**cpne1, Copine I, Xenopus tropicalis [Q4VA76]**

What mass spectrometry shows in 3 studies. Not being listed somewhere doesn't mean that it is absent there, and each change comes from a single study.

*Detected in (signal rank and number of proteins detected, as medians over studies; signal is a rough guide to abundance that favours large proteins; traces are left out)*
• back skin | no. 94 of 2100 (1 study)
• toe tip | no. 110 of 2300 (1 study)
• toe tip with claw | no. 140 of 2100 (1 study)
• embryo | no. 280 of 1900 (1 study)

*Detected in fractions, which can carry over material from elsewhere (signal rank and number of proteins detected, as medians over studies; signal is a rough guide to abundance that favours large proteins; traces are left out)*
• skin, stratum corneum | no. 240 of 1200 (1 study)